Cbp/p300-interacting transactivator 2 (Cited2), Mus musculus

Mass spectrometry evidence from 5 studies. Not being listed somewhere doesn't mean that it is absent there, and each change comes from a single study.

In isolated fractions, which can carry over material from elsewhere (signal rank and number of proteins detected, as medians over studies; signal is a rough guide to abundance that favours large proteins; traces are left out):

- RAW264.7 cells, phagosomes | rank 89 of 2800 (1 study)

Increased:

- mouse Hepa1-6 hepatoma cells | 6-AN/Cys@ZIF-8 (24 h) vs untreated | 1.9× (n=4)
- MutuDC dendritic cell line from mouse | CpG vs mock | 2.6× (n=3)

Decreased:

- splenic CD23+ B cells from mice, purified and stimulated in vitro | TLR9 ligand added vs none, in wild-type B cells stimulated with anti-IgM and anti-CD40 | 1.9× (n=4)
- splenic CD23+ B cells from mice, purified and stimulated in vitro | TLR9 ligand added vs none, in Rock1 knockout B cells stimulated with anti-IgM and anti-CD40 | 1.8× (n=4)

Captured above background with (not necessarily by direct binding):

- streptavidin pull-downs from mouse gastruloids expressing a p300 proximity-labelling fusion | biotin-labelled p300 proximity pull-down vs no-biotin control | quantified only in Plus biotin (n=3)